**At1g19525 – Pentatricopeptide repeat-containing protein At1g19525 in Arabidopsis thaliana [Q940Z1]**

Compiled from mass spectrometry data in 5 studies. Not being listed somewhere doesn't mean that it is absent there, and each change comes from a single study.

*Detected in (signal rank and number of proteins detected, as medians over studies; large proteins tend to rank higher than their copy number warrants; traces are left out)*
  mature pollen — no. 1500 of 3700 (1 study)
  whole plant — no. 4300 of 10000 (1 study)
  seedling — no. 3300 of 5800 (2 studies, 3300 to 3400)

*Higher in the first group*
  lon1-1 mutant vs wild type Col-0, in 8-day-old dark-grown seedlings of Arabidopsis thaliana: 2.3x (n=3)

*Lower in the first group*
  Cvi-0 vs Col-0, imbibed seeds, monosomal fraction, in seeds of Arabidopsis thaliana accession Cvi-0 vs seeds of Arabidopsis thaliana accession Col-0: 8.1x (n=3)
  Cvi-0 vs Col-0, imbibed seeds, polysomal fraction, in seeds of Arabidopsis thaliana accession Cvi-0 vs seeds of Arabidopsis thaliana accession Col-0: 4.2x (n=3)